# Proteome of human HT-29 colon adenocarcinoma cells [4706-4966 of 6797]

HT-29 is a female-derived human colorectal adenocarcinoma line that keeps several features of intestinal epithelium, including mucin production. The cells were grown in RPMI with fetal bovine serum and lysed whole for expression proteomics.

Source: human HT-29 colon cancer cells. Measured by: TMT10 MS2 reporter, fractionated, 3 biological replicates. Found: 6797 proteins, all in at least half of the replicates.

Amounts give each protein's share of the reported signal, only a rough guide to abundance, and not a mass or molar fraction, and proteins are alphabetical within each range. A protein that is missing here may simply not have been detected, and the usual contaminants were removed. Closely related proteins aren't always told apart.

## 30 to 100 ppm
gene_name,protein_id,protein
A1BG,P04217,Alpha-1B-glycoprotein
ABCD1,P33897,ATP-binding cassette sub-family D member 1
ACOT1/ACOT2,Q86TX2,Acyl-coenzyme A thioesterase 1
ACSM3,Q53FZ2,"Acyl-coenzyme A synthetase ACSM3, mitochondrial"
ADAT1,Q9BUB4,tRNA-specific adenosine deaminase 1
ADGRA2,Q96PE1,Adhesion G protein-coupled receptor A2
ADNP2,Q6IQ32,Activity-dependent neuroprotector homeobox protein 2
AFAP1L2,Q8N4X5,Actin filament-associated protein 1-like 2
AFG2B,Q9BVQ7,ATPase family gene 2 protein homolog B
AHR,P35869,Aryl hydrocarbon receptor
ALKBH8,Q96BT7,tRNA (carboxymethyluridine(34)-5-O)-methyltransferase ALKBH8
ANAPC5,Q9UJX4,Anaphase-promoting complex subunit 5
AP4S1,Q9Y587,AP-4 complex subunit sigma-1
APC,P25054,Adenomatous polyposis coli protein
ARHGAP32/ARHGAP33,A7KAX9,Rho GTPase-activating protein 32
ARHGAP42,A6NI28,Rho GTPase-activating protein 42
ARHGEF40,Q8TER5,Rho guanine nucleotide exchange factor 40
ARMC1,Q9NVT9,Armadillo repeat-containing protein 1
ARMC9,Q7Z3E5,LisH domain-containing protein ARMC9
ARMCX3,Q9UH62,Armadillo repeat-containing X-linked protein 3
ARPC1A,Q92747,Actin-related protein 2/3 complex subunit 1A
ASB6,Q9NWX5,Ankyrin repeat and SOCS box protein 6
ASCC1,Q8N9N2,Activating signal cointegrator 1 complex subunit 1
ATG2A,Q2TAZ0,Autophagy-related protein 2 homolog A
ATG4C,Q96DT6,Cysteine protease ATG4C
ATP6V1F,Q16864,V-type proton ATPase subunit F
ATXN3,P54252,Ataxin-3
BCKDHB,P21953,"2-oxoisovalerate dehydrogenase subunit beta, mitochondrial"
BEND3,Q5T5X7,BEN domain-containing protein 3
BLOC1S1,P78537,Biogenesis of lysosome-related organelles complex 1 subunit 1
BTBD2,Q9BX70,BTB/POZ domain-containing protein 2
C11orf68,Q9H3H3,UPF0696 protein C11orf68
C6orf89,Q6UWU4,Bombesin receptor-activated protein C6orf89
CAMKK1,Q8N5S9,Calcium/calmodulin-dependent protein kinase kinase 1
CAMLG,P49069,Guided entry of tail-anchored proteins factor CAMLG
CARHSP1,Q9Y2V2,Calcium-regulated heat-stable protein 1
CASP3,P42574,Caspase-3
CBLB,Q13191,E3 ubiquitin-protein ligase CBL-B
CCDC32,Q9BV29,Coiled-coil domain-containing protein 32
CCP110,O43303,Centriolar coiled-coil protein of 110 kDa
CDC34,P49427,Ubiquitin-conjugating enzyme E2 R1
CDC42EP5,Q6NZY7,Cdc42 effector protein 5
CDCA5,Q96FF9,Sororin
CENPK,Q9BS16,Centromere protein K
CENPU,Q71F23,Centromere protein U
CHD9,Q3L8U1,Chromodomain-helicase-DNA-binding protein 9
CHML,P26374,Rab proteins geranylgeranyltransferase component A 2
CNOT6,Q9ULM6,CCR4-NOT transcription complex subunit 6
COL6A1,P12109,Collagen alpha-1(VI) chain
COL6A3,P12111,Collagen alpha-3(VI) chain
CRELD1,Q96HD1,Protein disulfide isomerase CRELD1
CRLF3,Q8IUI8,Cytokine receptor-like factor 3
DCUN1D3,Q8IWE4,DCN1-like protein 3
DCXR,Q7Z4W1,L-xylulose reductase
DDX12P,Q92771,Putative ATP-dependent DNA helicase DDX12
DDX49,Q9Y6V7,Probable ATP-dependent RNA helicase DDX49
DMXL1,Q9Y485,DmX-like protein 1
DNAJC16,Q9Y2G8,DnaJ homolog subfamily C member 16
DOCK6,Q96HP0,Dedicator of cytokinesis protein 6
DPAGT1,Q9H3H5,UDP-N-acetylglucosamine--dolichyl-phosphate N-acetylglucosaminephosphotransferase
DPEP1,P16444,Dipeptidase 1
DR1,Q01658,Protein Dr1
DVL3,Q92997,Segment polarity protein dishevelled homolog DVL-3
E2F4,Q16254,Transcription factor E2F4
ELOVL1,Q9BW60,Very long chain fatty acid elongase 1
ERAL1,O75616,"GTPase Era, mitochondrial"
ERI3,O43414,ERI1 exoribonuclease 3
FAM204A,Q9H8W3,Protein FAM204A
FAM98A,Q8NCA5,Protein FAM98A
FBXL18,Q96ME1,F-box/LRR-repeat protein 18
FBXL19,Q6PCT2,F-box/LRR-repeat protein 19
FGFR1OP2,Q9NVK5,FGFR1 oncogene partner 2
FTH1,P02794,Ferritin heavy chain
FZR1,Q9UM11,Fizzy-related protein homolog
GALNT1,Q10472,Polypeptide N-acetylgalactosaminyltransferase 1
GALNT12,Q8IXK2,Polypeptide N-acetylgalactosaminyltransferase 12
GALT,P07902,Galactose-1-phosphate uridylyltransferase
GARRE1,O15063,Granule associated Rac and RHOG effector protein 1
GFER,P55789,FAD-linked sulfhydryl oxidase ALR
GID8,Q9NWU2,Glucose-induced degradation protein 8 homolog
GLB1,P16278,Beta-galactosidase
GNA13,Q14344,Guanine nucleotide-binding protein subunit alpha-13
GNAQ,P50148,Guanine nucleotide-binding protein G(q) subunit alpha
GPATCH11,Q8N954,G patch domain-containing protein 11
GRAMD1B,Q3KR37,Protein Aster-B
GRB10,Q13322,Growth factor receptor-bound protein 10
HAGH,Q16775,"Hydroxyacylglutathione hydrolase, mitochondrial"
HLA-E,P13747,"HLA class I histocompatibility antigen, alpha chain E"
HOXB7,P09629,Homeobox protein Hox-B7
HS1BP3,Q53T59,HCLS1-binding protein 3
HSD17B7,P56937,3-keto-steroid reductase/17-beta-hydroxysteroid dehydrogenase 7
HYPK,Q9NX55,Huntingtin-interacting protein K
IBTK,Q9P2D0,Inhibitor of Bruton tyrosine kinase
IFI30,P13284,Gamma-interferon-inducible lysosomal thiol reductase
IFRD2,Q12894,Interferon-related developmental regulator 2
INPP5A,Q14642,Inositol polyphosphate-5-phosphatase A
INPP5B,P32019,"Type II inositol 1,4,5-trisphosphate 5-phosphatase"
INTS6,Q9UL03,Integrator complex subunit 6
INTS7,Q9NVH2,Integrator complex subunit 7
ISG15,P05161,Ubiquitin-like protein ISG15
ITGA7,Q13683,Integrin alpha-7
ITPA,Q9BY32,Inosine triphosphate pyrophosphatase
KANSL1,Q7Z3B3,KAT8 regulatory NSL complex subunit 1
KANSL2,Q9H9L4,KAT8 regulatory NSL complex subunit 2
KIFAP3,Q92845,Kinesin-associated protein 3
KLHL8,Q9P2G9,Kelch-like protein 8
KMT2C,Q8NEZ4,Histone-lysine N-methyltransferase 2C
LARP1B,Q659C4,La-related protein 1B
LDB1,Q86U70,LIM domain-binding protein 1
LMCD1,Q9NZU5,LIM and cysteine-rich domains protein 1
LNX2,Q8N448,Ligand of Numb protein X 2
LRCH3,Q96II8,DISP complex protein LRCH3
LRRC41,Q15345,Leucine-rich repeat-containing protein 41
LRRC57,Q8N9N7,Leucine-rich repeat-containing protein 57
LSM7,Q9UK45,U6 snRNA-associated Sm-like protein LSm7
LSM8,O95777,U6 snRNA-associated Sm-like protein LSm8
LTBR,P36941,Tumor necrosis factor receptor superfamily member 3
LYRM2,Q9NU23,LYR motif-containing protein 2
MAFF,Q9ULX9,Transcription factor MafF
MAK16,Q9BXY0,Protein MAK16 homolog
MAP2K4,P45985,Dual specificity mitogen-activated protein kinase kinase 4
MAP4K5,Q9Y4K4,Mitogen-activated protein kinase kinase kinase kinase 5
MAPK8,P45983,Mitogen-activated protein kinase 8
MARVELD2,Q8N4S9,MARVEL domain-containing protein 2
MAX,P61244,Protein max
MED14,O60244,Mediator of RNA polymerase II transcription subunit 14
MGME1,Q9BQP7,Mitochondrial genome maintenance exonuclease 1
MIGA2,Q7L4E1,Mitoguardin 2
MLPH,Q9BV36,Melanophilin
MMACHC,Q9Y4U1,Cyanocobalamin reductase / alkylcobalamin dealkylase
MRPL30,Q8TCC3,Large ribosomal subunit protein uL30m
MRPL40,Q9NQ50,Large ribosomal subunit protein mL40
MRPS18B,Q9Y676,Small ribosomal subunit protein mS40
MSL2,Q9HCI7,E3 ubiquitin-protein ligase MSL2
MTA3,Q9BTC8,Metastasis-associated protein MTA3
MTO1,Q9Y2Z2,"5-taurinomethyluridine-[tRNA] synthase subunit MTO1, mitochondrial"
NDUFAF3,Q9BU61,NADH dehydrogenase [ubiquinone] 1 alpha subcomplex assembly factor 3
NDUFB1,O75438,NADH dehydrogenase [ubiquinone] 1 beta subcomplex subunit 1
NDUFB11,Q9NX14,"NADH dehydrogenase [ubiquinone] 1 beta subcomplex subunit 11, mitochondrial"
NDUFB7,P17568,NADH dehydrogenase [ubiquinone] 1 beta subcomplex subunit 7
NEK6,Q9HC98,Serine/threonine-protein kinase Nek6
NEK7,Q8TDX7,Serine/threonine-protein kinase Nek7
NISCH,Q9Y2I1,Nischarin
NME6,O75414,Nucleoside diphosphate kinase 6
NOS1AP,O75052,Carboxyl-terminal PDZ ligand of neuronal nitric oxide synthase protein
NR2F2/NR2F1,P24468,COUP transcription factor 2
NRAS,P01111,GTPase NRas
NT5C,Q8TCD5,"5'(3')-deoxyribonucleotidase, cytosolic type"
NT5E,P21589,5'-nucleotidase
NUCB2,P80303,Nucleobindin-2
NUDT1,P36639,Oxidized purine nucleoside triphosphate hydrolase
PALLD,Q8WX93,Palladin
PDCD2,Q16342,Programmed cell death protein 2
PDP1,Q9P0J1,"[Pyruvate dehydrogenase [acetyl-transferring]]-phosphatase 1, mitochondrial"
PECR,Q9BY49,Peroxisomal trans-2-enoyl-CoA reductase
PHC3,Q8NDX5,Polyhomeotic-like protein 3
PHF20L1,A8MW92,PHD finger protein 20-like protein 1
PHF8,Q9UPP1,Histone lysine demethylase PHF8
PHKA1,P46020,"Phosphorylase b kinase regulatory subunit alpha, skeletal muscle isoform"
PHKG2,P15735,"Phosphorylase b kinase gamma catalytic chain, liver/testis isoform"
PHLDA2,Q53GA4,Pleckstrin homology-like domain family A member 2
PISD,Q9UG56,"Phosphatidylserine decarboxylase proenzyme, mitochondrial"
PKMYT1,Q99640,Membrane-associated tyrosine- and threonine-specific cdc2-inhibitory kinase
PLEKHB2,Q96CS7,Pleckstrin homology domain-containing family B member 2
PNPO,Q9NVS9,Pyridoxine-5'-phosphate oxidase
POGK,Q9P215,Pogo transposable element with KRAB domain
POGLUT2,Q6UW63,Protein O-glucosyltransferase 2
POLE4,Q9NR33,DNA polymerase epsilon subunit 4
POLR2H,P52434,"DNA-directed RNA polymerases I, II, and III subunit RPABC3"
POLR3E,Q9NVU0,DNA-directed RNA polymerase III subunit RPC5
PPP1R13B,Q96KQ4,Apoptosis-stimulating of p53 protein 1
PPP3CC,P48454,Serine/threonine-protein phosphatase 2B catalytic subunit gamma isoform
PRMT7,Q9NVM4,Protein arginine N-methyltransferase 7
PROM1,O43490,Prominin-1
PRPF38A,Q8NAV1,Pre-mRNA-splicing factor 38A
PRPSAP1,Q14558,Phosphoribosyl pyrophosphate synthase-associated protein 1
PRR36,Q9H6K5,Proline-rich protein 36
PUS3,Q9BZE2,tRNA pseudouridine(38/39) synthase
PYROXD1,Q8WU10,Pyridine nucleotide-disulfide oxidoreductase domain-containing protein 1
QDPR,P09417,Dihydropteridine reductase
RAB22A,Q9UL26,Ras-related protein Rab-22A
RAB24,Q969Q5,Ras-related protein Rab-24
RABEPK,Q7Z6M1,Rab9 effector protein with kelch motifs
RABL3,Q5HYI8,Rab-like protein 3
RANBP10,Q6VN20,Ran-binding protein 10
RAP1A,P62834,Ras-related protein Rap-1A
RAP2B,P61225,Ras-related protein Rap-2b
RECQL4,O94761,ATP-dependent DNA helicase Q4
RELL1,Q8IUW5,RELT-like protein 1
RFK,Q969G6,Riboflavin kinase
RHOB,P62745,Rho-related GTP-binding protein RhoB
RIOK2,Q9BVS4,Serine/threonine-protein kinase RIO2
RNF123,Q5XPI4,E3 ubiquitin-protein ligase RNF123
RNF126,Q9BV68,E3 ubiquitin-protein ligase RNF126
RNF6,Q9Y252,E3 ubiquitin-protein ligase RNF6
RPA3,P35244,Replication protein A 14 kDa subunit
RPAP2,Q8IXW5,Putative RNA polymerase II subunit B1 CTD phosphatase RPAP2
RPL7L1,Q6DKI1,Ribosomal protein uL30-like
RPP25,Q9BUL9,Ribonuclease P protein subunit p25
RPP25L,Q8N5L8,Ribonuclease P protein subunit p25-like protein
RUFY2,Q8WXA3,RUN and FYVE domain-containing protein 2
SAMD12,Q8N8I0,Sterile alpha motif domain-containing protein 12
SCAMP2,O15127,Secretory carrier-associated membrane protein 2
SCO1,O75880,"Protein SCO1 homolog, mitochondrial"
SDC1,P18827,Syndecan-1
SDF2,Q99470,Stromal cell-derived factor 2
SELENOH,Q8IZQ5,Selenoprotein H
SEPHS1,P49903,"Selenide, water dikinase 1"
SETD6,Q8TBK2,N-lysine methyltransferase SETD6
SF3B4,Q15427,Splicing factor 3B subunit 4
SFXN2,Q96NB2,Sideroflexin-2
SGF29,Q96ES7,SAGA-associated factor 29
SH3BP5L,Q7L8J4,SH3 domain-binding protein 5-like
SHCBP1,Q8NEM2,SHC SH2 domain-binding protein 1
SIRT2,Q8IXJ6,NAD-dependent protein deacetylase sirtuin-2
SIRT5,Q9NXA8,"NAD-dependent protein deacylase sirtuin-5, mitochondrial"
SLC25A12,O75746,"Electrogenic aspartate/glutamate antiporter SLC25A12, mitochondrial"
SMG9,Q9H0W8,Nonsense-mediated mRNA decay factor SMG9
SP2,Q02086,Transcription factor Sp2
SP4,Q02446,Transcription factor Sp4
SPAG7,O75391,Sperm-associated antigen 7
SSNA1,O43805,Microtubule nucleation factor SSNA1
STK25,O00506,Serine/threonine-protein kinase 25
STX1A,Q16623,Syntaxin-1A
SUMF1,Q8NBK3,Formylglycine-generating enzyme
TAF9B,Q9HBM6,Transcription initiation factor TFIID subunit 9B
TAOK3,Q9H2K8,Serine/threonine-protein kinase TAO3
TBC1D24,Q9ULP9,TBC1 domain family member 24
TCEAL4,Q96EI5,Transcription elongation factor A protein-like 4
TCP11L1,Q9NUJ3,T-complex protein 11-like protein 1
TEFM,Q96QE5,"Transcription elongation factor, mitochondrial"
TIMP1,P01033,Metalloproteinase inhibitor 1
TMEM102,Q8N9M5,Transmembrane protein 102
TMEM106B,Q9NUM4,Transmembrane protein 106B
TMEM11,P17152,"Transmembrane protein 11, mitochondrial"
TMEM192,Q8IY95,Transmembrane protein 192
TMUB1,Q9BVT8,Transmembrane and ubiquitin-like domain-containing protein 1
TMX1,Q9H3N1,Thioredoxin-related transmembrane protein 1
TOM1L1,O75674,TOM1-like protein 1
TPRN,Q4KMQ1,Taperin
TRAPPC2L,Q9UL33,Trafficking protein particle complex subunit 2-like protein
TRIM11,Q96F44,E3 ubiquitin-protein ligase TRIM11
TRIM31,Q9BZY9,E3 ubiquitin-protein ligase TRIM31
TTC33,Q6PID6,Tetratricopeptide repeat protein 33
UBE2G2,P60604,Ubiquitin-conjugating enzyme E2 G2
UBN2,Q6ZU65,Ubinuclein-2
UFSP2,Q9NUQ7,Ufm1-specific protease 2
UXT,Q9UBK9,Protein UXT
VKORC1L1,A0A3B3ISV4,vitamin-K-epoxide reductase (warfarin-sensitive)
VPS13B,Q7Z7G8,Intermembrane lipid transfer protein VPS13B
VPS26B,Q4G0F5,Vacuolar protein sorting-associated protein 26B
WDR73,Q6P4I2,Integrator complex assembly factor WDR73
WDR81,Q562E7,WD repeat-containing protein 81
WIPI2,Q9Y4P8,WD repeat domain phosphoinositide-interacting protein 2
XPNPEP3,Q9NQH7,Xaa-Pro aminopeptidase 3
ZBTB21,Q9ULJ3,Zinc finger and BTB domain-containing protein 21
ZNF440,Q8IYI8,Zinc finger protein 440
ZNF574,Q6ZN55,Zinc finger protein 574
ZNF770,Q6IQ21,Zinc finger protein 770
ZNF773/ZNF419/ZNF594,Q6PK81,Zinc finger protein 773
ZNHIT2,Q9UHR6,Zinc finger HIT domain-containing protein 2